Caenorhabditis elegans ttr-23 TransThyretin-Related family domain

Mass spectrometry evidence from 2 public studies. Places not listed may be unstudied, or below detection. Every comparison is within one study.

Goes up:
  UV-B (60 mJ/cm2, 6 h) vs mock treatment, in whole L1 larvae of Caenorhabditis elegans (wild type N2): 2.5-fold (n=5)
  UV-B (60 mJ/cm2, 6 h) vs mock treatment, in whole L1 larvae of Caenorhabditis elegans lin-52(n771) mutants: 1.7-fold (n=5)
  tif-1A RNAi vs control RNAi at adult day 12, in whole adult Caenorhabditis elegans worms fed E. coli HT115: 2.4-fold (n=5)
  adult day 12 vs adult day 2, both control RNAi, in whole adult Caenorhabditis elegans worms fed E. coli HT115: quantified only in control day 12 (n=5)